Staphylococcus aureus Probable acetyl-CoA acyltransferase (SAUSA300_0355)

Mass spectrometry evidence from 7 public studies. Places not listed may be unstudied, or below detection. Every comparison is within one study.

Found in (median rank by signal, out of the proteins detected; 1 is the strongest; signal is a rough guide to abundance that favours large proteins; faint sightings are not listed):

cultured cells | #300 of 1400 (7 studies, 190 to 610)

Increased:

16 h vs 3 h of growth [secreted proteins from Staphylococcus aureus USA300 LAC cultures grown in TSB]: 2.2-fold (n=4)

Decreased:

500 µM 2,2-dipyridyl (6 h) vs untreated [Staphylococcus aureus USA300 LAC wild-type cells grown in TSB]: 1.9-fold (n=3)
growth in milk vs growth on BHI [Staphylococcus aureus JE2 (MRSA) cultures grown on agar]: 4.4-fold (n=5)
growth in milk vs growth on bovine serum [Staphylococcus aureus JE2 (MRSA) cultures grown on agar]: 3.6-fold (n=5)